VHA-G2 (V-type proton ATPase subunit G2) in Arabidopsis thaliana [O82629]

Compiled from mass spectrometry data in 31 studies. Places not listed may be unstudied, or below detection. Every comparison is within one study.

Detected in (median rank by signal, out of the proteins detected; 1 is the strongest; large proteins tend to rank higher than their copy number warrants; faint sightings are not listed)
- root  no. 1500 of 6600 (5 studies, 1100 to 3800)
- leaf  no. 1000 of 2800 (7 studies, 620 to 1900)
- seedling  no. 1300 of 4400 (10 studies, middle half 1000 to 2000)
- embryo  no. 1200 of 1900 (1 study)
- whole plant  no. 2500 of 4900 (3 studies, 2000 to 5000)

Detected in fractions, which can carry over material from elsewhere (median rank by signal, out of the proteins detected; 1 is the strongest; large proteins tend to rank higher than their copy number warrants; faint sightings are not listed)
- hypocotyl, membranes  no. 60 of 910 (1 study)
- leaf, membranes  no. 240 of 2600 (1 study)
- hypocotyl, cytosol  no. 500 of 2900 (1 study)
- root, plasma membrane  no. 740 of 4800 (1 study)
- chloroplasts  no. 760 of 3700 (1 study)

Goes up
- lincomycin vs untreated, in Col-0 — 6-day-old Arabidopsis thaliana Col-0 seedlings — 3× (n=3)
- nitrogen starvation vs control with nitrogen — Arabidopsis thaliana Col-0 plants — 1.8× (n=4)
- nitrogen starvation vs control with nitrogen, in atg7 knockout — Arabidopsis thaliana plants — 1.8× (n=4)

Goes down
- 48 h white light vs 0 h (etiolated) — whole seedlings of Arabidopsis thaliana Col-0 grown 3 days in the dark — 1.5× (n=3)
- 72 h white light vs 0 h (etiolated) — whole seedlings of Arabidopsis thaliana Col-0 grown 3 days in the dark — 2× (n=3)
- 96 h white light vs 0 h (etiolated) — whole seedlings of Arabidopsis thaliana Col-0 grown 3 days in the dark — 2.2× (n=3)
- rof1 rof2 double mutant vs wild type, both at 22 °C — rof1 rof2 double mutant Arabidopsis thaliana seedlings vs wild-type Arabidopsis thaliana seedlings — quantified only in WT control (n=3)
- rof2 mutant vs wild type, both after heat acclimation at 37 °C — rof2 mutant Arabidopsis thaliana seedlings vs wild-type Arabidopsis thaliana seedlings — quantified only in WT heat (n=3)
- carbon starvation vs control with carbon, in atg5 knockout — Arabidopsis thaliana plants — 2.6× (n=4)
- carbon starvation vs control with carbon, in atg7 knockout — Arabidopsis thaliana plants — 3× (n=4)
- carbon starvation vs control with carbon, in atg8 nine-gene mutant — Arabidopsis thaliana plants — 3.4× (n=4)

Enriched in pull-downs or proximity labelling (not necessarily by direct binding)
- BIN2-YFP-TurboID vs YFP-YFP-TurboID proximity labeling — transgenic Arabidopsis thaliana seedlings expressing TurboID fusions, grown 16 days on 14N or 15N medium — 3× (n=2)